# Proteins co-purifying with Halo-tagged SAP25 lacking residues 110-119 from human HEK293T cells

SAP25 is a subunit of the Sin3-HDAC corepressor complex. A Halo-tagged SAP25 variant with residues 110-119 deleted was transiently expressed in 293T cells and captured from whole-cell lysates, and bound proteins were identified by mass spectrometry. Pull-downs of the Halo tag alone are the reference.

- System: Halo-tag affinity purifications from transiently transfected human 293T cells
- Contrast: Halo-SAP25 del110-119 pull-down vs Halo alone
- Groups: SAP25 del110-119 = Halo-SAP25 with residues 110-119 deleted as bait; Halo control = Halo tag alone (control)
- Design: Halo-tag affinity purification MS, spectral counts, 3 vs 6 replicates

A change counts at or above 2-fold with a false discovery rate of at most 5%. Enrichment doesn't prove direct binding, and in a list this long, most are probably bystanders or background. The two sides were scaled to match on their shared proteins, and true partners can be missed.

Of 2215 proteins compared, 127 were enriched.

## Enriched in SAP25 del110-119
Pyrroline-5-carboxylate reductase 2 (PYCR2) [Q96C36]: 540-fold, 3/3 agree; DnaJ homolog subfamily A member 2 (DNAJA2) [O60884]: 130-fold, 3/3 agree; DNA mismatch repair protein Msh6 (MSH6) [P52701]: 60-fold, 3/3 agree; S-phase kinase-associated protein 1 (SKP1) [P63208]: 59-fold, 3/3 agree; tRNA (34-2'-O)-methyltransferase regulator WDR6 (WDR6) [Q9NNW5]: 53-fold, 3/3 agree; Multifunctional protein CAD (CAD) [P27708]: 51-fold, 3/3 agree; Deoxynucleoside triphosphate triphosphohydrolase SAMHD1 (SAMHD1) [Q9Y3Z3]: 45-fold, 3/3 agree; Mitochondrial 2-oxoglutarate/malate carrier protein (SLC25A11) [Q02978]: 41-fold, 3/3 agree; Neutral alpha-glucosidase AB (GANAB) [Q14697]: 36-fold, 3/3 agree; Insulin receptor substrate 4 (IRS4) [O14654]: 34-fold, 3/3 agree; Histone-binding protein RBBP4 (RBBP4) [Q09028]: 33-fold, 3/3 agree; Tubulin alpha-1C chain (TUBA1C) [Q9BQE3]: 33-fold, 3/3 agree; Nuclear pore complex protein Nup205 (NUP205) [Q92621]: 31-fold, 3/3 agree; ATPase family AAA domain-containing protein 3A (ATAD3A) [Q9NVI7]: 31-fold, 3/3 agree; Aldehyde dehydrogenase X, mitochondrial (ALDH1B1) [P30837]: 29-fold, 3/3 agree; ADP/ATP translocase 3 (SLC25A6) [P12236]: 28-fold, 3/3 agree; Electrogenic aspartate/glutamate antiporter SLC25A13, mitochondrial (SLC25A13) [Q9UJS0]: 24-fold, 3/3 agree; Large ribosomal subunit protein uL14 (RPL23) [P62829]: 20-fold, 3/3 agree; DnaJ homolog subfamily A member 1 (DNAJA1) [P31689]: 19-fold, 3/3 agree; Tubulin beta-2A chain (TUBB2A/TUBB2B) [Q13885]: 19-fold, 3/3 agree; Delta-1-pyrroline-5-carboxylate synthase (ALDH18A1) [P54886]: 19-fold, 3/3 agree.
ATP synthase F(1) complex subunit gamma, mitochondrial (ATP5F1C) [P36542]: 19-fold, 3/3 agree; HCLS1-associated protein X-1 (HAX1) [O00165]: 18-fold, 3/3 agree; Aladin (AAAS) [Q9NRG9]: 17-fold, 3/3 agree; Splicing factor 3B subunit 3 (SF3B3) [Q15393]: 14-fold, 3/3 agree; Nucleoporin NUP188 (NUP188) [Q5SRE5]: 14-fold, 3/3 agree; Solute carrier family 25 member 3 (SLC25A3) [Q00325]: 13-fold, 3/3 agree; Coatomer subunit beta (COPB1) [P53618]: 12-fold, 3/3 agree; Exportin-5 (XPO5) [Q9HAV4]: 12-fold, 3/3 agree; T-complex protein 1 subunit zeta (CCT6A) [P40227]: 11-fold, 3/3 agree; Serpin H1 (SERPINH1) [P50454]: 9.9-fold, 3/3 agree; Phosphatidylinositol 4-kinase alpha (PI4KA) [P42356]: 9.7-fold, 3/3 agree; 26S proteasome regulatory subunit 6B (PSMC4) [P43686]: 9.2-fold, 3/3 agree; Tubulin beta-6 chain (TUBB6) [Q9BUF5]: 9-fold, 3/3 agree; Heat shock protein beta-1 (HSPB1) [P04792]: 8.6-fold, 3/3 agree.

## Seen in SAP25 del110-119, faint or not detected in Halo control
Pyrroline-5-carboxylate reductase 1, mitochondrial (PYCR1) [P32322]: 3/3 replicates; Paired amphipathic helix protein Sin3a (SIN3A) [Q96ST3]: 3/3 replicates; ubiquitin carboxyl-terminal hydrolase 11 (NP_001358001.1): 3/3 replicates; Single-stranded DNA-binding protein, mitochondrial (SSBP1) [Q04837]: 3/3 replicates; Mitochondrial import inner membrane translocase subunit Tim8 B (TIMM8B) [Q9Y5J9]: 3/3 replicates; Mitochondrial import inner membrane translocase subunit Tim13 (TIMM13) [Q9Y5L4]: 3/3 replicates; Histone-binding protein RBBP7 (RBBP7) [Q16576]: 3/3 replicates; Histone deacetylase 1 (HDAC1) [Q13547]: 3/3 replicates; Glutaryl-CoA dehydrogenase, mitochondrial (GCDH) [Q92947]: 3/3 replicates; F-box only protein 3 (FBXO3) [Q9UK99]: 3/3 replicates; DnaJ homolog subfamily A member 3, mitochondrial (DNAJA3) [Q96EY1]: 3/3 replicates; TRPM8 channel-associated factor 1 (TCAF1) [Q9Y4C2]: 3/3 replicates; Mitochondrial import inner membrane translocase subunit Tim8 A (TIMM8A) [O60220]: 3/3 replicates; ATPase family AAA domain-containing protein 3B (ATAD3B) [Q5T9A4]: 3/3 replicates; Protein transport protein Sec61 subunit alpha isoform 1 (SEC61A1) [P61619]: 3/3 replicates; DNA replication licensing factor MCM7 (MCM7) [P33993]: 3/3 replicates; Prefoldin subunit 3 (VBP1) [P61758]: 3/3 replicates; Isoleucine--tRNA ligase, mitochondrial (IARS2) [Q9NSE4]: 3/3 replicates; Protein O-linked-mannose beta-1,4-N-acetylglucosaminyltransferase 2 (POMGNT2) [Q8NAT1]: 3/3 replicates; Histone deacetylase 2 (HDAC2) [Q92769]: 3/3 replicates; HIG1 domain family member 1A, mitochondrial (HIGD1A) [Q9Y241]: 3/3 replicates.
Transducin beta-like protein 3 (TBL3) [Q12788]: 3/3 replicates; AT-rich interactive domain-containing protein 4B (ARID4B) [Q4LE39]: 3/3 replicates; Breast cancer metastasis-suppressor 1-like protein (BRMS1L) [Q5PSV4]: 3/3 replicates; Superkiller complex protein 8 (SKIC8) [Q9GZS3]: 3/3 replicates; Polymerase delta-interacting protein 2 (POLDIP2) [Q9Y2S7]: 3/3 replicates; Mitochondrial dicarboxylate carrier (SLC25A10) [Q9UBX3]: 3/3 replicates; DnaJ homolog subfamily B member 6 (DNAJB6) [O75190]: 3/3 replicates; Sin3 histone deacetylase corepressor complex component SDS3 (SUDS3) [Q9H7L9]: 3/3 replicates; Cullin-1 (CUL1) [Q13616]: 3/3 replicates; Acyl-coenzyme A thioesterase 8 (ACOT8) [O14734]: 3/3 replicates; Nuclear pore complex protein Nup160 (NUP160) [Q12769]: 3/3 replicates; Prefoldin subunit 5 (PFDN5) [Q99471]: 3/3 replicates; Tetratricopeptide repeat protein 27 (TTC27) [Q6P3X3]: 3/3 replicates; Paired amphipathic helix protein Sin3b (SIN3B) [O75182]: 3/3 replicates; Serine palmitoyltransferase 1 (SPTLC1) [O15269]: 3/3 replicates; CCR4-NOT transcription complex subunit 1 (CNOT1) [A5YKK6]: 3/3 replicates; Histone deacetylase complex subunit SAP30 (SAP30) [O75446]: 3/3 replicates; Progranulin (GRN) [P28799]: 3/3 replicates; 5'-nucleotidase domain-containing protein 2 (NT5DC2) [Q9H857]: 3/3 replicates; Histone deacetylase complex subunit SAP130 (SAP130) [Q9H0E3]: 3/3 replicates; Exportin-T (XPOT) [O43592]: 3/3 replicates.
Serine/threonine-protein kinase A-Raf (ARAF) [P10398]: 3/3 replicates; Melanoma-associated antigen D1 (MAGED1) [Q9Y5V3]: 3/3 replicates; Interleukin-1 receptor-associated kinase 1 (IRAK1) [P51617]: 3/3 replicates; Sideroflexin-4 (SFXN4) [Q6P4A7]: 3/3 replicates; Tricarboxylate transport protein, mitochondrial (SLC25A1) [P53007]: 3/3 replicates; Lon protease homolog 2, peroxisomal (LONP2) [Q86WA8]: 3/3 replicates; Fatty acyl-CoA reductase 1 (FAR1) [Q8WVX9]: 3/3 replicates; ADP-ribosylation factor-like protein 1 (ARL1) [P40616]: 3/3 replicates; NADH dehydrogenase [ubiquinone] iron-sulfur protein 2, mitochondrial (NDUFS2) [O75306]: 3/3 replicates; DNA mismatch repair protein Msh2 (MSH2) [P43246]: 3/3 replicates; Cancer-related nucleoside-triphosphatase (NTPCR) [Q9BSD7]: 3/3 replicates; Protein AF1q (MLLT11) [Q13015]: 3/3 replicates; Histone deacetylase complex subunit SAP25 (SAP25) [Q8TEE9]: 3/3 replicates; Ubiquitin-protein ligase E3C (UBE3C) [Q15386]: 3/3 replicates; ER degradation-enhancing alpha-mannosidase-like protein 3 (EDEM3) [Q9BZQ6]: 3/3 replicates; Pachytene checkpoint protein 2 homolog (TRIP13) [Q15645]: 3/3 replicates; Serine/threonine-protein phosphatase 6 catalytic subunit (PPP6C) [O00743]: 3/3 replicates; DNA-directed RNA polymerase II subunit RPB2 (POLR2B) [P30876]: 3/3 replicates; Very-long-chain 3-oxoacyl-CoA reductase (HSD17B12) [Q53GQ0]: 3/3 replicates; MMS19 nucleotide excision repair protein homolog (MMS19) [Q96T76]: 3/3 replicates; Protein transport protein Sec16A (SEC16A) [O15027]: 3/3 replicates.
Mitochondrial import inner membrane translocase subunit Tim23 (TIMM23) [O14925]: 3/3 replicates; Tetratricopeptide repeat protein 28 (TTC28) [Q96AY4]: 3/3 replicates; DNA damage-binding protein 1 (DDB1) [Q16531]: 3/3 replicates; Elongator complex protein 2 (ELP2) [Q6IA86]: 3/3 replicates; Mitochondrial glutamate carrier 1 (SLC25A22) [Q9H936]: 3/3 replicates; PAT complex subunit CCDC47 (CCDC47) [Q96A33]: 3/3 replicates; Endoplasmic reticulum-Golgi intermediate compartment protein 1 (ERGIC1) [Q969X5]: 3/3 replicates; Protein SEC13 homolog (SEC13) [P55735]: 3/3 replicates; GPI-anchor transamidase component PIGT (PIGT) [Q969N2]: 3/3 replicates; Transmembrane protein 33 (TMEM33) [P57088]: 3/3 replicates; Cytoplasmic dynein 2 intermediate chain 2 (DYNC2I2) [Q96EX3]: 3/3 replicates; Threonine--tRNA ligase, mitochondrial (TARS2) [Q9BW92]: 3/3 replicates; Protein MEMO1 (MEMO1) [Q9Y316]: 3/3 replicates; Dolichol-phosphate mannosyltransferase subunit 1 (DPM1) [O60762]: 3/3 replicates; ATP-binding cassette sub-family D member 3 (ABCD3) [P28288]: 3/3 replicates; WD repeat-containing protein 11 (WDR11) [Q9BZH6]: 3/3 replicates; Probable arginine--tRNA ligase, mitochondrial (RARS2) [Q5T160]: 3/3 replicates; Forkhead box protein K1 (FOXK1) [P85037]: 3/3 replicates; Patatin-like phospholipase domain-containing protein 6 (PNPLA6) [Q8IY17]: 3/3 replicates; Activating molecule in BECN1-regulated autophagy protein 1 (AMBRA1) [Q9C0C7]: 3/3 replicates; UDP-N-acetylglucosamine transferase subunit ALG13 (ALG13) [Q9NP73]: 3/3 replicates.
IQ motif and SEC7 domain-containing protein 1 (IQSEC1) [Q6DN90]: 3/3 replicates; Elongator complex protein 1 (ELP1) [O95163]: 3/3 replicates; ATPase family gene 2 protein homolog B (AFG2B) [Q9BVQ7]: 3/3 replicates; Nuclear pore complex protein Nup155 (NUP155) [O75694]: 3/3 replicates; DNA polymerase epsilon catalytic subunit A (POLE) [Q07864]: 3/3 replicates; General transcription and DNA repair factor IIH helicase subunit XPD (ERCC2) [P18074]: 3/3 replicates; Ubiquitin carboxyl-terminal hydrolase 30 (USP30) [Q70CQ3]: 3/3 replicates; DNA-directed RNA polymerase II subunit RPB3 (POLR2C) [P19387]: 3/3 replicates.

SIN3A, HDAC1, RBBP4 and RBBP7 still co-purify with this deletion variant. The rest of the list includes chaperones, nuclear pore proteins and mitochondrial carriers of the SLC25 family, which are more likely to reflect binding to the overexpressed fusion or nonspecific carry-over than specific partners.